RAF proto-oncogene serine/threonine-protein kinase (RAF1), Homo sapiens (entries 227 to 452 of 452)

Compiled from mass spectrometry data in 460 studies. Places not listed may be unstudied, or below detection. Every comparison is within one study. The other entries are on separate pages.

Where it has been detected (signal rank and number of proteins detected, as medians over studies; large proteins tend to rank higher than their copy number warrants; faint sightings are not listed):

- OECM-1 cells: no. 3800 of 6700 (1 study)
- COR-L24 cells: no. 4300 of 8500 (1 study)
- synovial fibroblasts: no. 3600 of 6000 (1 study)
- 293T cells (Homo sapiens with Severe acute respiratory syndrome coronavirus 2): no. 4000 of 7600 (1 study)
- iPSC-derived astrocytes: no. 3800 of 6900 (2 studies, 3500 to 4200)
- U1 cells (Homo sapiens with Human immunodeficiency virus 1): no. 3700 of 6400 (1 study)
- medulloblastoma tumor: no. 4200 of 8300 (1 study)
- HCT116 cells: no. 4100 of 7600 (8 studies, middle half 3500 to 4600)
- 293T cells: no. 4000 of 7600 (1 study)
- giant cell tumor of bone cells: no. 3900 of 7000 (1 study)
- DU145 cells: no. 3600 of 6000 (1 study)
- mesangial cells: no. 3900 of 6800 (1 study)
- cervical squamous cell carcinoma cells: no. 3700 of 6300 (1 study)
- IMR-90 cells: no. 4000 of 7500 (1 study)
- urothelial cells (Homo sapiens with BK polyomavirus): no. 4100 of 7500 (1 study)
- urothelial cells: no. 4100 of 7500 (1 study)
- hepatocytes: no. 3400 of 5100 (1 study)
- CD34+ hematopoietic stem/progenitor cells: no. 3900 of 7000 (1 study)
- Calu-3 cells: no. 4100 of 7400 (1 study)
- SUM159PT cells: no. 3500 of 5600 (5 studies, 1600 to 3800)
- HFFF-TERT fibroblasts (Homo sapiens with human cytomegalovirus): no. 3600 of 5800 (1 study)
- double-positive cells: no. 3600 of 5800 (1 study)
- cerebral organoids: no. 3900 of 6600 (2 studies, 2700 to 5000)
- HAP1 cells: no. 4000 of 7100 (9 studies, middle half 3200 to 4200)
- peripheral blood mononuclear cells: no. 3700 of 5900 (1 study)
- renal proximal tubular epithelial cells (Homo sapiens with BK polyomavirus): no. 4100 of 7500 (1 study)
- prefrontal cortex: no. 4400 of 8500 (1 study)
- medulloblastoma: no. 4200 of 7700 (2 studies, 4200 to 4300)
- BT-549 cells: no. 4100 of 7200 (2 studies, 3700 to 4500)
- AC16 cells: no. 3900 of 6500 (2 studies, 3700 to 4000)
- CD4+ T cells: no. 4300 of 7700 (2 studies, 3900 to 4600)
- LNCaP cells: no. 3900 of 6400 (4 studies, 3600 to 4600)
- LS180 cells: no. 5100 of 11000 (1 study)
- DKFZ-BT40 cells: no. 3700 of 5600 (1 study)
- lentoid bodies: no. 4600 of 8700 (1 study)
- HT-1080 cells: no. 4500 of 8500 (2 studies, 4400 to 4600)
- microglia: no. 4200 of 7200 (1 study)
- NCI-H2030 cells: no. 3900 of 6200 (1 study)
- fibroblasts (Homo sapiens with Murine respirovirus): no. 4200 of 7300 (1 study)
- Panc-1 cells: no. 4000 of 6600 (5 studies, 3100 to 4200)
- Flp-In 293 cells: no. 4300 of 7700 (1 study)
- glioma stem cells: no. 4600 of 8500 (2 studies, 3700 to 5400)
- cholangiocytes: no. 4300 of 7500 (1 study)
- Calu-3 cells (Homo sapiens with Severe acute respiratory syndrome coronavirus 2): no. 4300 of 7400 (1 study)
- jejunal enteroids: no. 4100 of 6700 (1 study)
- ARPE-19 cells: no. 4500 of 8300 (1 study)
- neurons: no. 3800 of 5800 (1 study)
- Hs 578T cells: no. 3800 of 5600 (2 studies, 3700 to 3800)
- dermal microvascular endothelial cells: no. 4100 of 6700 (2 studies, 3400 to 4800)
- SK-BR-3 cells: no. 3800 of 5600 (1 study)
- TT cells: no. 4600 of 8100 (1 study)
- renal proximal tubular epithelial cells: no. 4400 of 7500 (1 study)
- Hep3B2.1-7 cells: no. 4100 of 6600 (1 study)
- 1BR3-hTERT cells: no. 4400 of 7400 (1 study)
- esophagus: no. 4000 of 6000 (1 study)
- HEK293 Flp-In cells: no. 4700 of 8400 (1 study)
- A549-hACE2 cells (Homo sapiens with Severe acute respiratory syndrome coronavirus 2): no. 4200 of 6700 (1 study)
- 2-cell embryo: no. 4000 of 6100 (1 study)
- 22Rv1 cells: no. 4300 of 7000 (2 studies, 3800 to 4800)
- brain endothelial cells: no. 4700 of 8500 (1 study)
- aortic endothelial cells: no. 4800 of 8600 (1 study)
- lung endothelial cells: no. 4800 of 8500 (1 study)
- SNU-423 cells: no. 4200 of 6600 (1 study)
- A549-hACE2 cells: no. 4200 of 6700 (1 study)
- DAOY cells: no. 4300 of 7000 (1 study)
- ovarian clear cell carcinoma cells: no. 4100 of 6100 (1 study)
- kidney endothelial cells: no. 4800 of 8500 (1 study)
- Ishikawa cells: no. 4300 of 6800 (1 study)
- hepatic stellate cells: no. 4200 of 6400 (1 study)
- metastatic pancreatic ductal adenocarcinoma tumor: no. 4400 of 7000 (1 study)
- SNU-C5 cells (Homo sapiens with Escherichia coli): no. 5100 of 9100 (1 study)
- blood outgrowth endothelial cells: no. 4900 of 8300 (1 study)
- H460 cells: no. 4300 of 6500 (1 study)
- SNU-C5 cells: no. 4800 of 8000 (1 study)
- liver sinusoidal endothelial cells: no. 4400 of 6800 (1 study)
- SW1990 cells: no. 4500 of 7000 (1 study)
- SK-MEL-2 cells: no. 4400 of 6600 (1 study)
- cardiac endothelial cells: no. 5000 of 8400 (1 study)
- lung: no. 5400 of 9800 (2 studies, 4900 to 5800)
- HMy2.C1R cells: no. 4800 of 7700 (1 study)
- liver endothelial cells: no. 5100 of 8400 (1 study)
- breast tumor: no. 4500 of 6700 (1 study)
- midbrain organoids: no. 4400 of 6300 (1 study)
- MEL202 R625G-DEG cells: no. 4900 of 7900 (1 study)
- jejunal mucosa: no. 4500 of 6400 (1 study)
- cultured breast cell line: no. 4800 of 6900 (1 study)
- BE(2)-C cells: no. 5000 of 7400 (1 study)
- Caco-2 cells (Homo sapiens with Severe acute respiratory syndrome coronavirus 2): no. 5000 of 7400 (1 study)
- Caco-2 cells: no. 5000 of 7400 (1 study)
- leukemic stem/progenitor cells: no. 5300 of 7800 (1 study)
- mobilized peripheral blood CD34+ cells: no. 5600 of 8300 (1 study)

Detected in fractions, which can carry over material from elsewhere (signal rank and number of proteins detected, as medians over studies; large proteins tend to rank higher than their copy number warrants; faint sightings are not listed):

- HEK293 cells, polysome fractions 11-20: no. 590 of 2300 (1 study)
- rhabdomyosarcoma cells, membranes: no. 1200 of 4500 (1 study)
- fibroblasts, cytosol (Homo sapiens with Murine respirovirus): no. 1800 of 5900 (1 study)
- fibroblasts, cytosol: no. 1800 of 6100 (1 study)

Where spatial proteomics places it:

- nucleus: U2OS cells, CFBE41o- cells
- cytosol: NCI-H2009 cells, SGBS preadipocytes

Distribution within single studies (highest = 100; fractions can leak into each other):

- induced pluripotent stem cells 100, RKO cells 56, HT-29 cells 52
- OCI-AML2 cells 100, MM6 cells 73, MM1 cells 69, SKM-1 cells 68, down to HEL92.1.7 cells 39
- COR-L24 cells 100, TT cells 76, SU.86.86 cells 26, KYSE-270 cells 26
- SNU-387 cells 100, Hep3B cells 79, Huh7 cells 79, PH5CH hepatocytes 75, down to HepG2 cells 30
- NCI-H1975 cells 100, BLM cells 95, SK-MEL-147 cells 94, MCF7 cells 83, down to A431 cells 48
- SNU-387 cells 100, Hep3B cells 79, Huh7 cells 79, PH5CM-LTb1 cells 75, down to HepG2 cells 30
- JHOC-5 cells 100, SK-OV-3 cells 95, IGROV1 cells 73, CaOV3 cells 71, down to OVSAHO cells 32

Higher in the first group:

- 22Rv1 prostate cancer cells vs benign RWPE-1 cells, both in MEM, in human 22Rv1 prostate cancer cells vs human RWPE-1 benign prostate epithelial cells: 3-fold (n=3)
- day 7 of neuronal induction vs undifferentiated iPSCs, in human iPSC-derived cells carrying doxycycline-inducible NGN2, cultured feeder-free: 1.6-fold (n=3)
- day 14 of neuronal induction vs undifferentiated iPSCs, in human iPSC-derived cells carrying doxycycline-inducible NGN2, cultured feeder-free: 1.8-fold (n=3)
- iPSC 201B7 vs parental dermal fibroblasts, in human induced pluripotent stem cells 201B7 vs human dermal fibroblasts HDF1388 in culture: 1.6-fold (n=3)
- chronic BRAF-inhibitor resistant vs parental, both DMSO-treated, in human K029A melanoma cells: 1.8-fold (n=3)
- LNCaP prostate cancer cells vs benign RWPE-1 cells, both in MEM, in human LNCaP prostate cancer cells vs human RWPE-1 benign prostate epithelial cells: 2-fold (n=3)
- day 15 of differentiation vs day 0, wild type, in human LUHMES cells differentiated towards neurons in culture: 3.6-fold (n=3)
- long-term estrogen-deprived (LTED) vs parental, both serum-starved and unstimulated, in human MCF7 breast cancer cells: 1.5-fold (n=3)
- long-term estrogen-deprived (LTED) cells in their own estrogen-free medium vs parental cells in normal medium, in human MCF7 breast cancer cells: 1.5-fold (n=3)
- long-term estrogen deprivation vs parental regular medium, in human MCF7 breast cancer cells: 2-fold (n=3)
- PC3 prostate cancer cells vs benign RWPE-1 cells, both in MEM, in human PC3 prostate cancer cells vs human RWPE-1 benign prostate epithelial cells: 3.2-fold (n=3)
- STAU1 knockdown vs control, in human RD embryonal rhabdomyosarcoma cells: 2.8-fold (n=3)
- day 18 vs day 0 of neuronal induction, 3D culture, in human ReNcell neural stem cells differentiated into neurons: 1.3-fold (n=2)

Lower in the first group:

- 6 Gy irradiation (48 h) vs untreated, in PBRM1 knockout cells, in human 1BR3-hTERT immortalized fibroblasts: 1.3-fold (n=2)
- 5 µM FRB44 vs untreated, in patient-derived GNS166 glioma stem cells cultured as adherent neural stem cell cultures: 1.6-fold (n=4)
- 5 µM FRB56 vs untreated, in patient-derived GNS166 glioma stem cells cultured as adherent neural stem cell cultures: 1.8-fold (n=4)
- AIFM1 knockout vs wild type, in AIFM1 complex size-exclusion fractions (100-200 kDa) of lysates from human HEK293T cells: quantified only in Wild type (n=4)
- HCMV infection (72 h) vs mock, in wild-type cells, in human HFF-1 foreskin fibroblasts: 1.7-fold (n=4)
- Zika virus infection vs mock, in empty-vector control cells, in human Huh7.5 hepatoma cells transduced with lentivirus: 3.2-fold (n=4)
- dengue virus 2 infection vs mock, in empty-vector control cells, in human Huh7.5 hepatoma cells transduced with lentivirus: 2.6-fold (n=5)
- DMAG-17 (3 days) vs untreated, in proliferative early-passage human IMR90 lung fibroblasts: 5.2-fold (n=3)
- day 7 of differentiation vs day 0 iPSCs, in human Ff-I01 iPSCs differentiated into hepatocyte-like cells in 2D culture: 1.3-fold (n=3)
- day 9 of differentiation vs day 0 iPSCs, in human Ff-I01 iPSCs differentiated into hepatocyte-like cells in 2D culture: 1.3-fold (n=3)
- day 13 of differentiation vs day 0 iPSCs, in human Ff-I01 iPSCs differentiated into hepatocyte-like cells in 2D culture: 1.3-fold (n=3)
- day 17 of differentiation vs day 0 iPSCs, in human Ff-I01 iPSCs differentiated into hepatocyte-like cells in 2D culture: 1.8-fold (n=2)
- differentiation day 1 (24 h) vs proliferating myoblasts (day -1), in immortalized human KM155C25 skeletal muscle satellite cells: 1.3-fold (n=3)
- compound T (48 h) vs DMSO, in human LNCaP cells: 1.9-fold (n=3)
- STARD7 shRNA knockdown vs control shRNA, in human MCF7 breast cancer cells: 2.1-fold (n=3)
- E14 (1 µM, 18 h) vs DMSO, in human MM.1S multiple myeloma cells: 1.6-fold (n=4)
- doxycycline-induced CDS2 knockout vs DMSO vehicle, in human OMM2.5 uveal melanoma cells expressing Cas9 with a doxycycline-inducible CDS2 sgRNA: 1.4-fold (n=3)
- 5 uM brequinar (24 h) vs DMSO, in human PaTu-8902 pancreatic cancer cells: 1.4-fold (n=3)
- 500 nM brequinar (7 days) vs DMSO, in human PaTu-8902 pancreatic cancer cells: 1.4-fold (n=3)
- 5 uM brequinar (7 days) vs DMSO, in human PaTu-8902 pancreatic cancer cells: 1.8-fold (n=3)
- compound T (48 h) vs DMSO, in human PC3 cells: 1.6-fold (n=3)
- doxycycline-induced EWSR1-FLI1 knockdown vs untreated, in human RD-ES Ewing sarcoma cells with doxycycline-inducible EWSR1-FLI1 shRNA: 1.7-fold (n=3)
- 500 nM decitabine vs untreated, in human SKOV3-IP1 ovarian cancer cells: 1.6-fold (n=3)
- MZ1-resistant vs parental, in human SUM159 breast cancer cells: 1.9-fold (n=4)
- TBXT-inhibiting DARPin D4 vs control DARPin E3_5, both with IGFBP3 knockout, in human UM-Chor1 chordoma cells expressing Cas9: 1.5-fold (n=3)

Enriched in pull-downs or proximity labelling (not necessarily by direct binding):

- wild-type KRAS PhastID pull-down vs no-bait control, in PhastID proximity-labeling streptavidin pull-downs from human A549 cells: 16-fold (n=3)
- KRAS G12C PhastID pull-down vs no-bait control, in PhastID proximity-labeling streptavidin pull-downs from human A549 cells: 56-fold (n=3)
- KRAS G12D PhastID pull-down vs no-bait control, in PhastID proximity-labeling streptavidin pull-downs from human A549 cells: 60-fold (n=3)
- KRAS G12V PhastID pull-down vs no-bait control, in PhastID proximity-labeling streptavidin pull-downs from human A549 cells: 78-fold (n=3)
- FLAG-KRAS G12D pull-down vs beads only, in anti-FLAG pull-downs from human Caco-2 cells: quantified only in G12D unstimulated (n=3)
- TCL1A antibody pull-down vs IgG isotype control, in immunoprecipitates from human chronic lymphocytic leukemia cells vs immunoprecipitates from human B-cell lysates: quantified only in CLL TCL1A IP (n=3)
- RAF1-TurboID vs GFP-TurboID, both in full medium, in streptavidin pull-downs of biotinylated proteins from human cells with doxycycline-inducible TurboID fusions: 11-fold (n=3)
- RAF1-TurboID vs GFP-TurboID, both serum starved for 20 h, in streptavidin pull-downs of biotinylated proteins from human cells with doxycycline-inducible TurboID fusions: 11-fold (n=3)
- RAF1-TurboID vs GFP-TurboID, both amino acid starved for 30 min, in streptavidin pull-downs of biotinylated proteins from human cells with doxycycline-inducible TurboID fusions: 15-fold (n=3)
- RAF1 K375M-TurboID vs GFP-TurboID, both in full medium, in streptavidin pull-downs of biotinylated proteins from human cells with doxycycline-inducible TurboID fusions: 13-fold (n=3); this study has 5 more such comparisons
- wild-type iRhom2-3xHA pull-down vs GFP control, in anti-HA immunoprecipitates from human HEK293 cells stably expressing GFP or HA-tagged mouse iRhom2: 4.6-fold (n=3)
- SLC6A8 wild-type pull-down vs GFP alone, in Strep-Tactin pull-downs from human HEK293 Jump-In cells expressing Strep-HA tagged bait: 12-fold (n=2)
- RAB5C-SAMM50 split-TurboID vs SAMM50 C-terminal half alone, steady state, in streptavidin pull-downs of biotinylated proteins from human HEK293 cells expressing split-TurboID constructs: quantified only in RAB5C-SAMM50 split (n=3)
- MEK1-TurboID vs GFP-TurboID control, both with doxycycline and biotin, in streptavidin pull-downs from human HEK293 T-REx cells with doxycycline-inducible V5-TurboID fusions: 11-fold (n=3)
- TwinStrep-AMPK alpha1 pull-down vs vector control pull-down, in Strep affinity pull-downs from human HEK293T cells: 12-fold (n=3)
- BirA*-LSD1 pull-down vs BirA*-NLS, in streptavidin pull-downs from human HEK293T cells transiently expressing BirA* fusion proteins: 2.9-fold (n=3)
- HDAC1-BirA* pull-down vs BirA*-NLS, in streptavidin pull-downs from human HEK293T cells transiently expressing BirA* fusion proteins: 2.5-fold (n=3)
- GFP-TRIB3 pull-down vs GFP alone, in anti-GFP pull-downs from human HEK293T cells transiently expressing GFP-fusion proteins: 7.2-fold (n=3)
- GFP-TRIB3 N-terminal deletion pull-down vs GFP alone, in anti-GFP pull-downs from human HEK293T cells transiently expressing GFP-fusion proteins: 8.5-fold (n=3)
- GFP-TRIB3 C-terminal deletion pull-down vs GFP alone, in anti-GFP pull-downs from human HEK293T cells transiently expressing GFP-fusion proteins: 8.9-fold (n=3)
- GFP-TRIB2 pull-down vs GFP alone, in anti-GFP pull-downs from human HEK293T cells transiently expressing GFP-fusion proteins: 4.6-fold (n=3)
- Af1521 beads vs empty beads, with wild-type PARP14 expressed, in Af1521 macrodomain pull-downs from human HEK293T cells expressing YFP-PARP14 vs empty control-bead pull-downs from human HEK293T cells expressing YFP-PARP14: quantified only in WT Af1521 (n=5, technical repeats)
- ATG7(2) pull-down vs empty vector pull-down, in anti-FLAG pull-downs from human Huh7 cells: 3-fold (n=3)
- ATG7(2) pull-down vs uninduced control pull-down, in anti-FLAG pull-downs from human Huh7 cells: 3.2-fold (n=3)
- GFP-PRICKLE1 pull-down vs GFP alone, in anti-GFP pull-downs from human MDA-MB-231 breast cancer cells stably expressing GFP or GFP-PRICKLE1: quantified only in GFP-PRICKLE1 (n=2)
- BirA*-KRasG12V pull-down vs BirA* alone, cells on plastic dishes, in streptavidin pull-downs from a human pancreatic cell line (KP4, Suit-2 or h6c7) expressing BirA* constructs: 8.1-fold (n=3)
- HA-FLAG-CCNF pull-down vs HA-FLAG-TBC1D7 pull-down, in anti-HA pull-downs from human SH-SY5Y cells stably expressing HA-FLAG-tagged proteins: quantified only in CCNF bait (n=3)
- SLAP-Flag pull-down vs control pull-down, in anti-Flag pull-downs from human SW620 colorectal cancer cells: 3.6-fold (n=3)
- GFP-VPS4a pull-down vs GFP control pull-down, in anti-GFP pull-downs from human U2OS cells: 6.2-fold (n=3)

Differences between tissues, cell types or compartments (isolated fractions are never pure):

- HepG2 cells vs PH5CH hepatocytes, in Homo sapiens: 2.4-fold lower (n=3)
- HT-29 cells vs iPSCs, in Homo sapiens: 1.9-fold lower (n=3)
- nucleus vs cytosol, in human neural stem cells: 1.8-fold lower (n=4)
- RKO cells vs iPSCs, in Homo sapiens: 1.8-fold lower (n=3)

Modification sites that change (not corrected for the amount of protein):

- S233 phosphorylation (P04049): 10% serum (10 min) vs untreated, in human BT-474 cells: 2.8-fold higher (n=4)
- S233 phosphorylation (P04049): 10% serum (10 min) vs untreated, in human DLD-1 cells: 4.3-fold higher (n=4)
- S233 phosphorylation (P04049): 10% serum (10 min) vs untreated, in human HaCaT cells: 3.1-fold higher (n=4)
- S244 phosphorylation (P04049): 10% serum (10 min) vs untreated, in human cardiac myocytes (HCM) in culture: 13-fold lower (n=4)
- S259 phosphorylation (P04049): overnight delay vs direct processing, both snap-frozen, in mononuclear cells from acute myeloid leukemia patient blood, snap-frozen: 2.3-fold lower (n=2)
- S259 phosphorylation (P04049): cisplatin for 24 h vs untreated, V5-CT45 cells, in human OVCAR5 ovarian cancer cells: 1.7-fold lower (n=4)
- S259 phosphorylation (P04049): vvDD-IL2 vaccinia virus infection vs mock, in human PANC-1 pancreatic carcinoma cells: 1.4-fold lower (n=4)
- S29 phosphorylation (P04049): 10% serum (10 min) vs untreated, in human BT-474 cells: 2.4-fold higher (n=4)
- S29 phosphorylation (P04049): 10% serum (10 min) vs untreated, in human DLD-1 cells: 3.6-fold higher (n=4)
- S29 phosphorylation (P04049): MRTX1257 (24 h) vs DMSO, in human NCI-H358 lung cancer cells: 2-fold lower (n=4)
- S29 phosphorylation (P04049): 10% serum (10 min) vs untreated, in human HaCaT cells: 15-fold higher (n=4)
- S29 phosphorylation (P04049): 10% serum (10 min) vs untreated, in human HepG2 cells: 3.9-fold higher (n=4)
- S29 phosphorylation (P04049): 10% serum (10 min) vs untreated, in human ML-1 cells: 3-fold higher (n=4)
- S29 phosphorylation (P04049): USP7 inhibitor (2 h) vs untreated, in human retinal pigment epithelial cells: 1.5-fold higher (n=3)
- S29 phosphorylation (P04049): okadaic acid vs untreated, in human retinal pigment epithelial cells: 3.8-fold higher (n=3)
- S29 phosphorylation (P04049): kinase-dead DYRK1A(K188R)-SFB vs wild-type DYRK1A-SFB overexpression, in human RPE-1 retinal pigment epithelial cells: 2.5-fold higher (n=4)
- S29 phosphorylation (P04049): 100 nM trametinib (2 h) vs DMSO, in human WM239a melanoma cells stably transfected with empty vector: 7.2-fold lower (n=4)
- S296 phosphorylation (P04049): 10% serum (10 min) vs untreated, in human cardiac myocytes (HCM) in culture: 220-fold lower (n=4)
- S296 phosphorylation (P04049): 10% serum (10 min) vs untreated, in human HaCaT cells: 29-fold lower (n=4)
- S296 phosphorylation (P04049): 10% serum (10 min) vs untreated, in human ML-1 cells: 1.5-fold lower (n=4)
- S296 phosphorylation (P04049): brigatinib (2.5 µM, 24 h) vs untreated, in human OVCAR-8 ovarian cancer cells: 1.7-fold lower (n=3)
- S301 phosphorylation (P04049): 10% serum (10 min) vs untreated, in human BT-474 cells: 1.7-fold higher (n=4)
- S301 phosphorylation (P04049): 10% serum (10 min) vs untreated, in human DLD-1 cells: 2.2-fold higher (n=4)
- S301 phosphorylation (P04049): 10% serum (10 min) vs untreated, in human HaCaT cells: 2.5-fold higher (n=4)
- S43 phosphorylation (P04049): okadaic acid vs untreated, in human retinal pigment epithelial cells: 1.3-fold lower (n=3)
- S43 phosphorylation (P04049): DYRK1B-SFB overexpression (doxycycline, 36 h) vs DYRK1B control line, in human RPE1 epithelial cells: 1.5-fold higher (n=2)
- S43 phosphorylation (P04049): 2 µM rosiglitazone vs solvent control, in differentiated human SGBS adipocytes at day 12: 3.2-fold higher (n=4)
- S43 phosphorylation (P04049): differentiated adipocytes (solvent) vs preadipocytes, in differentiated human SGBS adipocytes at day 12 vs human SGBS preadipocytes: 4.8-fold lower (n=4)
- S43 phosphorylation (P04049): 4 days vs 0 min of differentiation, in human pluripotent stem cells differentiating into cerebral organoids: 2.3-fold higher (n=4)
- S43 phosphorylation (P04049): 8 days vs 0 min of differentiation, in human pluripotent stem cells differentiating into cerebral organoids: 1.9-fold higher (n=4)
- S497 phosphorylation (P04049): SCF (30 min) vs untreated, in human skin-derived mast cells cultured from skin: quantified only in SCF 30 min (n=3)
- S497 phosphorylation (P04049): SCF (30 min) vs untreated, in human skin-derived mast cells cultured from foreskin tissue: quantified only in SCF 30 min (n=3)
- S621 phosphorylation (P04049): SCF (8 min) vs untreated, in human skin-derived mast cells cultured from skin: 1.6-fold lower (n=3)
- S621 phosphorylation (P04049): SCF (8 min) vs untreated, in human skin-derived mast cells cultured from foreskin tissue: 1.6-fold lower (n=3)
- S642 phosphorylation (P04049): 30 min anti-IgM stimulation vs unstimulated, both with DMSO solvent, in human BL-2 Burkitt lymphoma cells: 2.2-fold higher (n=2)
- S642 phosphorylation (P04049): 10% serum (10 min) vs untreated, in human BT-474 cells: 2.4-fold higher (n=4)
- S642 phosphorylation (P04049): 10% serum (10 min) vs untreated, in human cardiac myocytes (HCM) in culture: 3-fold higher (n=4)
- S642 phosphorylation (P04049): 10% serum (10 min) vs untreated, in human DLD-1 cells: 6.3-fold higher (n=4)
- S642 phosphorylation (P04049): 10% serum (10 min) vs untreated, in human HepG2 cells: 2.5-fold higher (n=4)
- S642 phosphorylation (P04049): calcium ionophore-derived EVs (30 min) vs PBS, in human HMEC-1 microvascular endothelial cells: 2.1-fold higher (n=3)
- S642 phosphorylation (P04049): EGF 5 nM (10 min) vs unstimulated in parental cells, in human MCF7 breast cancer cells: 9.7-fold higher (n=3)
- S642 phosphorylation (P04049): 10% serum (10 min) vs untreated, in human ML-1 cells: 2-fold higher (n=4)
- S642 phosphorylation (P04049): 18 nM carfilzomib (24 h) vs DMSO, in human MM.1S multiple myeloma cells: 4.8-fold higher (n=3)
- S642 phosphorylation (P04049): cisplatin for 24 h vs untreated, V5 control cells, in human OVCAR5 ovarian cancer cells: 2.3-fold lower (n=4)
- S642 phosphorylation (P04049): USP7 inhibitor (2 h) vs untreated, in human retinal pigment epithelial cells: 1.4-fold lower (n=3)
- S642 phosphorylation (P04049): USP7 inhibitor (4 h) vs untreated, in human retinal pigment epithelial cells: 1.6-fold lower (n=2)
- S642 phosphorylation (P04049): LB-100 (4 µM, 12 h) vs untreated, in human SW-480 colorectal adenocarcinoma cells: 2.4-fold higher (n=4)
- S642 phosphorylation (P04049): trametinib (1 µM, 2 h) vs DMSO, in human WM239a melanoma cells stably expressing BRAF V600E: 5.9-fold lower (n=4)
- S642 phosphorylation (P04049): 100 nM trametinib (2 h) vs DMSO, in human WM239a melanoma cells stably transfected with empty vector: 5.9-fold lower (n=4)
- T234 phosphorylation (P04049): 10% serum (10 min) vs untreated, in human MIA PaCa-2 cells: 220-fold lower (n=4)
- T310 phosphorylation (P04049): MRTX1257 (24 h) vs DMSO, in human NCI-H358 lung cancer cells: 1.5-fold lower (n=4)